Title: RNA-binding protein 47 (Rbm47), Rattus norvegicus

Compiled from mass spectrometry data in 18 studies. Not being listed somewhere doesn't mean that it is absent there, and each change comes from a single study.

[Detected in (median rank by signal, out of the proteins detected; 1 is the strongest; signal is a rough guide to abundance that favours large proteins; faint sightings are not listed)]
  submandibular gland: rank 860 of 4700 (1 study)
  prostate: rank 820 of 3900 (1 study)
  INS-1 832/13 cells: rank 970 of 3200 (1 study)
  NR8383 macrophages: rank 700 of 1300 (1 study)
  kidney tubules: rank 1500 of 5900 (1 study)
  kidney: rank 1400 of 5100 (5 studies, 1300 to 1800)
  NR8383 cells: rank 1800 of 3700 (2 studies, 600 to 3000)
  liver: rank 2000 of 4600 (3 studies, 1500 to 2200)
  INS-1 cells: rank 2400 of 5000 (1 study)
  INS-1E cells: rank 3800 of 10000 (1 study)
  glomerulus: rank 3600 of 6200 (1 study)
  neurointermediate lobe of pituitary: rank 4600 of 7000 (1 study)

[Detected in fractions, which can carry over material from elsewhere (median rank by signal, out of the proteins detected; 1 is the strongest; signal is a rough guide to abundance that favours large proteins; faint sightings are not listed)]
  INS-1E cells, nucleus: rank 1700 of 9300 (1 study)
  liver, microsomes: rank 1400 of 5400 (1 study)
  INS-1E cells, membranes: rank 2500 of 9300 (1 study)

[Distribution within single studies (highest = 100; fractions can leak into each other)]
  kidney 100, testis 15, lung 12
  fractions of INS-1E cells: nucleus 100, membranes 46, whole 27, cytoplasm 12

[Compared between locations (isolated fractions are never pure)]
  cytoplasm vs total lysate, in Rattus norvegicus INS-1E cells: 3-fold lower (n=3)
  nucleus vs total lysate, in Rattus norvegicus INS-1E cells: 3.6-fold higher (n=3)
  kidney vs lung, in Rattus norvegicus: 4.1-fold higher (n=8, technical repeats)
  tubules vs glomeruli, after ex vivo perifusion, in Rattus norvegicus: 6.8-fold higher (n=3)
  lung vs kidney, in Rattus norvegicus: 8.8-fold lower (n=4)
  testis vs kidney, in Rattus norvegicus: 6.4-fold lower (n=4)